Saccharomyces cerevisiae YLR126C – Putative glutamine amidotransferase YLR126C

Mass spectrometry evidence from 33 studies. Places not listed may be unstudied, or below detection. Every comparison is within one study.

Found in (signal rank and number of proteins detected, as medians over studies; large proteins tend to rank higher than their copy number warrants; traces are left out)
  cultured cells | #1800 of 3800 (31 studies, middle half 1500 to 2300)

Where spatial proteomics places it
  cytosol | yeast cells

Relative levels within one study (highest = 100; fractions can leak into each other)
  fractions of cultured cells: cytosol 100, 3,000 g pellet 15, 6,000 g pellet 13, 12,000 g pellet 11, down to 24,000 g pellet 8

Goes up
  tunicamycin (4 h) vs untreated, in wild-type Saccharomyces cerevisiae cells grown in SCD medium: 3.5x (n=4)
  tunicamycin (2 h) vs untreated, in wild-type Saccharomyces cerevisiae cells grown in SCD medium: 1.6x (n=4)
  rpn4 deletion vs wild type, both untreated, in wild-type Saccharomyces cerevisiae cells grown in SCD medium: 1.6x (n=4)
  tunicamycin (4 h) vs untreated, in rpn4 deletion cells, in wild-type Saccharomyces cerevisiae cells grown in SCD medium: 2.1x (n=4)
  nitrogen limitation (C/N 30) vs carbon limitation, in Saccharomyces cerevisiae chemostat cultures at dilution rate 0.2 per hour: 2.9x (n=2)
  nitrogen limitation (C/N 50) vs carbon limitation, in Saccharomyces cerevisiae chemostat cultures at dilution rate 0.2 per hour: 4.2x (n=2)
  nitrogen limitation (C/N 115) vs carbon limitation, in Saccharomyces cerevisiae chemostat cultures at dilution rate 0.2 per hour: 4.5x (n=2)
  ups1Δ vs wild type, in Saccharomyces cerevisiae cells grown in synthetic complete glucose medium: 2.7x (n=4)
  37 °C for 60 min vs 25 °C, Hsf1-depleted Msn2/4-deleted cells, in Saccharomyces cerevisiae cells: 2.2x (n=3)
  desiccated and rehydrated soluble fraction vs total lysate, in clarified lysate of Saccharomyces cerevisiae BY4742 cells from log-phase culture: 2.2x (n=3)
  8 mM DTT (2 h) vs untreated, in whole-cell homogenate of Saccharomyces cerevisiae (strain SSY122) cells grown in SCD medium: 4.7x (n=3)
  2 ug/ml tunicamycin (3 h) vs untreated, in whole-cell homogenate of Saccharomyces cerevisiae (strain SSY122) cells grown in SCD medium: 4.7x (n=3)
  gid9 deletion vs wild type, both on ethanol, in Saccharomyces cerevisiae cells: 1.9x (n=4)

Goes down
  42 °C for 30 min vs 25 °C, in soluble fraction of Saccharomyces cerevisiae cultures: 3.5x (n=6)
  46 °C for 10 min vs 25 °C, in soluble fraction of Saccharomyces cerevisiae cultures: quantified only in 25 °C (n=3)
  46 °C for 30 min vs 25 °C, in soluble fraction of Saccharomyces cerevisiae cultures: quantified only in 25 °C (n=3)
  ethanol vs glucose as carbon source, wild type, in Saccharomyces cerevisiae cells: 2.5x (n=4)